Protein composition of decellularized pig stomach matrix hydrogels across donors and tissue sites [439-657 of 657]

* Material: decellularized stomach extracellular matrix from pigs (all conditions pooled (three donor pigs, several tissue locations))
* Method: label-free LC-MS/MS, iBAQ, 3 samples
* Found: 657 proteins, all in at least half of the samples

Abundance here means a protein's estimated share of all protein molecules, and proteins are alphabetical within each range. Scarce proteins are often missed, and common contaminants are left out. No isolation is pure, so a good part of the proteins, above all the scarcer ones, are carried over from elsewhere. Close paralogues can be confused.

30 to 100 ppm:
ATP-binding cassette sub-family F member 1 (ABCF1) [Q767L0]; Uncharacterized protein (ACAP2) [A0A287BQX7]; Acyl-coenzyme A thioesterase 9, mitochondrial (ACOT9) [A0A480V3W7]; AMP-binding domain-containing protein (ACSF2) [A0A287AV54]; Aldolase_II domain-containing protein (ADD1) [F1S8P9]; Aldedh domain-containing protein (ALDH6A1) [A0A5G2RA17]; Annexin A4 (ANXA4) [P08132]; Annexin (ANXA5) [F2Z5C1].
Annexin (ANXA7) [I3LEY2]; AP-2 complex subunit mu (AP2M1) [A0A286ZPR1]; AP-3 complex subunit mu-1 (AP3M1) [F1SU34]; Uncharacterized protein (APPL1) [A0A287AKU9]; Uncharacterized protein (ARF4) [A0A5G2R3T3]; Uncharacterized protein (ARHGAP1) [A0A5G2QDJ1]; Rho-GAP domain-containing protein (ARHGAP18) [F1S2Z5]; ADP-ribosylation factor-like protein 3 (ARL3) [Q52NJ4].
Actin-related protein 2/3 complex subunit 4 (ARPC4) [B5APU9]; Arpin (ARPIN) [A0A287B5T1]; Uncharacterized protein (BCL2L13) [A0A5G2R5A3]; D-beta-hydroxybutyrate dehydrogenase, mitochondrial (BDH1) [F1SQX8]; C4a anaphylatoxin (C4A) [A0A5G2QCL1]; Uncharacterized protein (CAB39) [A0A287AUZ3]; Calcyclin-binding protein (CACYBP) [F1S710]; Calpain-1 catalytic subunit (CAPN1) [P35750].
Calcium-activated neutral proteinase 2 (CAPN2) [A0A5G2QPE1]; Calpain small subunit 1 (CAPNS1) [P04574]; Uncharacterized protein (CAPRIN1) [A0A287BDU1]; 2,3-cyclic-nucleotide 3-phosphodiesterase (CNP) [A0A287A9L8]; Uncharacterized protein (COL21A1) [F1RZU6]; Uncharacterized protein (COL3A1) [A0A5G2QPG9]; Collagen IV NC1 domain-containing protein (COL4A5) [A0A287A007]; Uncharacterized protein (COL5A2) [F1RXW0].
Coatomer subunit alpha (COPA) [F1RJX8]; Coatomer subunit beta (COPB1) [D2SW95]; Coatomer subunit beta (COPB2) [A0A286ZPT0]; Coatomer subunit gamma (COPG1) [F1SPF9]; Coronin (CORO1C) [A0A286ZTJ6]; Uncharacterized protein (CP) [A0A5G2QW05]; C2 domain-containing protein (CPNE3) [A0A287AA73]; Carn_acyltransf domain-containing protein (CPT2) [F1S764].
Casein kinase I isoform alpha (CSNK1A1) [O19175]; Uncharacterized protein (CTNND1) [A0A287ACZ3]; Uncharacterized protein (CTRC) [F1SUW3]; SH3 domain-containing protein (CTTN) [A0A287BKR0]; ATP-dependent RNA helicase DDX1 (DDX1) [F1SCS1]; Uncharacterized protein (DECR1) [A0A5G2QV44]; RNA helicase (DHX9) [K7GND3]; Uncharacterized protein (DNAJA2) [F1RP05].
Uncharacterized protein (DYNC1H1) [A0A287B9W3]; ELAV-like protein (ELAVL1) [A0A287AFC3]; FERM domain-containing protein (EPB41L2) [A0A287ASJ1]; Uncharacterized protein (FBL) [I3L5T3]; Uncharacterized protein (FBLN2) [F1SPG5]; Dynamin-1-like protein (FGD4) [A0A287BMW9]; Uncharacterized protein (FHL2) [A0A287AH53]; Rab GDP dissociation inhibitor beta (GDI2) [Q6Q7J2].
Glutamine synthetase (GLUL) [P46410]; GDP-D-mannose dehydratase (GMDS) [A0A287BMI3]; Guanine nucleotide-binding protein G(s) subunit alpha (GNAS) [P29797]; GRASP55_65 domain-containing protein (GORASP2) [F1S1U5]; Uncharacterized protein (GYG1) [F1SKC4]; Glycogen [starch] synthase (GYS1) [F1RIP1]; Uncharacterized protein (HAPLN3) [A0A5G2R305]; Uncharacterized protein (HNRNPM) [A0A286ZJK2].
Uncharacterized protein (HNRNPUL2) [I3LUR1]; Calponin-homology (CH) domain-containing protein (HOOK3) [A0A5G2QYW3]; Heterochromatin protein 1-binding protein 3 (HP1BP3) [F1SU06]; Uncharacterized protein (HRG) [F1SFI5]; PX domain-containing protein (HS1BP3) [A0A5G2QF09]; (3R)-3-hydroxyacyl-CoA dehydrogenase (HSD17B8) [Q9XT00]; Endoplasmin (HSP90B1) [Q29092]; Isocitrate dehydrogenase (IDH3G) [A0A287AQS0].
Interleukin enhancer-binding factor 2 (ILF2) [K7GS49]; Integrin_alpha2 domain-containing protein (ITGA7) [A0A5G2RFV8]; Kinesin-like protein (KIF5B) [A0A287A1V7]; Uncharacterized protein (KTN1) [A0A5G2QWB8]; Cysteine-S-conjugate beta-lyase 2 (KYAT3) [A0A287BSQ5]; L-lactate dehydrogenase A chain (LDHA) [P00339]; L-lactate dehydrogenase B chain (LDHB) [P00336]; Uncharacterized protein (LMNB1) [A0A5G2R367].
SERPIN domain-containing protein (LOC100156325) [A0A287AVA9]; GB1/RHD3-type G domain-containing protein (LOC100523668) [A0A287AUT0]; Core histone macro-H2A (MACROH2A1) [A0A287B3D7]; Microtubule-associated protein (MAP4) [A0A287B5L5]; Uncharacterized protein (MATN2) [A0A5G2QXT2]; C-1-tetrahydrofolate synthase, cytoplasmic (MTHFD1) [A0A5G2QGL1]; Nuclear factor 1 (NFIX) [A0A287B4C0]; NSFL1 cofactor p47 (NSFL1C) [A0A5G2R8G1].
Cleavage and polyadenylation specificity factor subunit 5 (NUDT21) [A0A286ZWI2]; OBG-type G domain-containing protein (OLA1) [F1S062]; Polyadenylate-binding protein (PABPC4) [F1SV06]; Platelet-activating factor acetylhydrolase IB subunit alpha (PAFAH1B1) [Q9GL51]; 3-phosphoadenosine-5-phosphosulfate synthase (PAPSS1) [A0A287A7F4]; Uncharacterized protein (PDIA6) [A0A5G2RA90]; Uncharacterized protein (PDXDC1) [A0A287AU47]; Uncharacterized protein (PECR) [I3L8Q5].
Prefoldin subunit 2 (PFDN2) [F1S192]; ATP-dependent 6-phosphofructokinase (PFKP) [I3LK68]; Phosphoglycerate kinase 1 (PGK1) [Q7SIB7]; LRRNT domain-containing protein (PODN) [A0A286ZQN2]; Serine/threonine-protein phosphatase (PPP1CA) [Q2EHH8]; Uncharacterized protein (PPP1R7) [A0A5G2R908]; PRP19/PSO4 homolog (PRPF19) [B2CCY7]; 26S proteasome non-ATPase regulatory subunit 9 (PSMD9) [A0A286ZLP7].
60 kDa poly(U)-binding-splicing factor (PUF60) [A0A5G2QPK1]; Pyrroline-5-carboxylate reductase (PYCR2) [F1S8R2]; Alpha-1,4 glucan phosphorylase (PYGL) [A0A5G2RC42]; Uncharacterized protein (RAP1B) [A0A287B931]; Histone-binding protein RBBP4 (RBBP4) [A0A5K1VU58]; Large ribosomal subunit protein uL16 (RPL10) [Q29195]; Small ribosomal subunit protein eS12 (RPS12) [P46405]; Small ribosomal subunit protein uS9 (RPS16) [Q29201].
Small ribosomal subunit protein eS19 (RPS19) [Q29308]; Small ribosomal subunit protein uS3 (RPS3) [Q0Z8U2]; 40S ribosomal protein S3a (RPS3A) [A0A287B4K6]; Ribosomal protein S6 kinase (RPS6KA1) [F1STS3]; Sec1 family domain-containing protein 1 isoform e (SCFD1) [F1SHF4]; Uncharacterized protein (SEC14L1) [F1RZ70]; Protein transport protein SEC23 (SEC23A) [A0A287AP11]; Uncharacterized protein (SEC24C) [A0A5G2RK54].
Uncharacterized protein (SH3GL2) [F1SNE5]; Endophilin-B1 (SH3GLB1) [D0G7F3]; Anion exchange protein (SLC4A2) [A0A287AMX1]; Uncharacterized protein (SNTB1) [F1S288]; Uncharacterized protein (SNTB2) [I3LDU9]; Sorting nexin-2 (SNX2) [A0A287B194]; Sorting nexin (SNX9) [I3LSD1]; SH3 domain-containing protein (SPTAN1) [F1RR78].
Spectrin beta chain (SPTBN1) [A0A287BDN2]; Signal recognition particle subunit SRP68 (SRP68) [A0A5G2R2C4]; Uncharacterized protein (SRP72) [A0A5G2R579]; Uncharacterized protein (SRPX) [A0A5G2QHA9]; Signal transducer and activator of transcription 3 (STAT3) [Q19S50]; Succinate--CoA ligase [GDP-forming] subunit beta, mitochondrial (SUCLG2) [P53590]; Testin (TES) [Q2QLE3]; Uncharacterized protein (TOM1L2) [A0A5G2QKX9].
Uncharacterized protein (TRIP6) [I3LCI1]; Splicing factor U2AF 35 kDa subunit (U2AF1) [A0A287AJB4]; Ubiquitin-activating enzyme E1 (UBA1) [A0A5K1U589]; Ubiquitin-like domain-containing protein (UBQLN1) [A0A287B231]; E3 UFM1-protein ligase 1 (UFL1) [F1RY04]; Uncharacterized protein (UTRN) [A0A5G2R557]; Uncharacterized protein (VCAN) [I3LFP3]; Vesicle-fusing ATPase (VPS4B) [F1SMW4].

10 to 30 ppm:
Ig mu chain C region (A0A287ALC1); Uncharacterized protein (ACADSB) [F1SED0]; Aconitate hydratase, mitochondrial (ACO2) [P16276]; Agrin (AGRN) [A0A5K1VKI6]; Uncharacterized protein (AKAP12) [A0A287A3A3]; AP-3 complex subunit beta (AP3B1) [A0A5G2QF88]; BAG domain-containing protein (BAG3) [F1S415]; Branched-chain-amino-acid aminotransferase (BCAT2) [A0A5G2Q7R9]; Uncharacterized protein (CCDC146) [F1SB85]; CCT-gamma (CCT3) [A0A287AUX8]; Uncharacterized protein (CFH) [A0A287AJV9]; Uncharacterized protein (CKAP4) [F1SPP8]; Cobl domain-containing protein (COBLL1) [A0A286ZK31].
LAM_G_DOMAIN domain-containing protein (COL16A1) [F1SV99]; Fibrillar collagen NC1 domain-containing protein (COL5A1) [F1S021]; Coronin (CORO1A) [A0A480QHS7]; Dynactin subunit 2 (DCTN2) [A0A5G2QD80]; Protein DEK (DEK) [F1RUH5]; RNA helicase (DHX15) [A0A287AQJ7]; Dystrophin (DMD) [Q5GN48]; Dystrobrevin (DTNA) [A0A287A9E8]; Eukaryotic translation initiation factor 3 subunit A (EIF3A) [F1S4P6]; Uncharacterized protein (EIF4G2) [A0A5G2RLT1]; EMI domain-containing protein (EMILIN3) [F1SDV5]; Uncharacterized protein (EML1) [A0A286ZQ14]; Uncharacterized protein (ESYT1) [A0A287AH93].
Uncharacterized protein (FBLIM1) [A0A5G2R8M4]; Uncharacterized protein (FCSK) [A0A286ZV07]; PH domain-containing protein (FERMT3) [F1RQ01]; TOG domain-containing protein (GCN1) [A0A5G2QKM0]; HATPase_c domain-containing protein (HSP90AB1) [A0A287A9T4]; 60 kDa chaperonin (HSPD1) [A0A287ATN8]; HECT-type E3 ubiquitin transferase (HUWE1) [A0A287AA97]; Uncharacterized protein (ILF3) [A0A5G2QZ85]; Kinesin-like protein (KIF13B) [F1RJP9]; Uncharacterized protein (LCP1) [A0A287ANV7]; LIM domain and actin-binding protein 1 (LIMA1) [B0KYV5]; Uncharacterized protein (MAP1B) [A0A286ZJQ4]; S-adenosylmethionine synthase (MAT2A) [A0A5G2QL09].
Uncharacterized protein (MYH14) [I3LV99]; Asparagine--tRNA ligase (NARS1) [A0A287A133]; IF rod domain-containing protein (NES) [I3LNY6]; Vesicle-fusing ATPase (NSF) [I3LTE8]; NOL1/NOP2/Sun domain family member 2 (NSUN2) [A0A5G2QSP5]; Serine/threonine-protein kinase OSR1 (OXSR1) [Q863I2]; Protein disulfide-isomerase (PDIA2) [A0A287AX21]; Protein disulfide-isomerase (PDIA3) [F6QA08]; D-3-phosphoglycerate dehydrogenase (PHGDH) [A5GFY8]; Protein phosphatase 1 regulatory subunit (PPP1R12A) [A0A5G2QU87]; cAMP-dependent protein kinase type II-alpha regulatory subunit (PRKAR2A) [A0A287AEK2]; Non-specific protein-tyrosine kinase (PTK2) [A0A287BRP4]; Alpha-1,4 glucan phosphorylase (PYGM) [A0A286ZMZ9].
RNA-splicing ligase RtcB homolog (RTCB) [Q19PY3]; Reticulon (RTN4) [A0A287B5Q4]; Protein transport protein Sec24A isoform 1 (SEC24A) [A0A287AWQ7]; Pigment epithelium-derived factor (SERPINF1) [Q0PM28]; Uncharacterized protein (SLC12A2) [A0A287B1F9]; Uncharacterized protein (SLC25A1) [A0A5G2QHR5]; Na(+)/H(+) exchange regulatory cofactor NHE-RF (SLC9A3R2) [B6EAV5]; Vps5 domain-containing protein (SNX6) [A0A287BQY8]; Serotransferrin (TF) [P09571]; Triosephosphate isomerase (TPI1) [Q29371]; Uncharacterized protein (TRIM25) [A0A5G2QSW4]; Tubulin beta chain (TUBB4A) [F2Z5K5]; TPR_REGION domain-containing protein (UNC45A) [A0A287A5I7].
Uncharacterized protein (UPF1) [A0A286ZYJ8]; WD_REPEATS_REGION domain-containing protein (WDR1) [A0A5G2QAB3].

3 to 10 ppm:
Alpha_adaptinC2 domain-containing protein (AP2A2) [A0A5G2QWT4]; Vac14_Fab1_bd domain-containing protein (ECPAS) [A0A287A3L2]; Uncharacterized protein (LRBA) [A0A287A3N7]; Uncharacterized protein (PLIN4) [F1S7K4]; Uncharacterized protein (TJP1) [I3L5H6]; Uncharacterized protein (TLN2) [I3LDQ1]; USP domain-containing protein (USP9X) [A0A287ACW6].

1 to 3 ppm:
VLIG-type G domain-containing protein (LOC110255360) [F1RMQ6].